## DG 20:0_20:4

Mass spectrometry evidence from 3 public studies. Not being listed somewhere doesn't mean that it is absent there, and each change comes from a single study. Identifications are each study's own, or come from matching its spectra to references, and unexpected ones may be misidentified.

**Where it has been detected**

- basal ganglia (Mus musculus) | 2 studies
- cerebellum (Mus musculus) | 2 studies
- hippocampus (Mus musculus) | 2 studies
- hypothalamus (Mus musculus) | 2 studies
- medulla (Mus musculus) | 2 studies
- midbrain (Mus musculus) | 2 studies
- pons (Mus musculus) | 2 studies
- thalamus (Mus musculus) | 2 studies
- liver (Mus musculus) | 1 study
- liver tumor (Mus musculus) | 1 study
- cerebral cortex (Mus musculus) | 1 study
- olfactory bulb (Mus musculus) | 1 study

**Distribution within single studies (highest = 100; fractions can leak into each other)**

- Mus musculus: medulla 100, pons 70, cerebellum 55, thalamus 36, down to olfactory bulb 4

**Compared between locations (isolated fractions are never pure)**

- cerebellum vs cerebral cortex [brain regions of 92-week-old wild-type C57BL/6N mice]: 4.1-fold higher (n=16)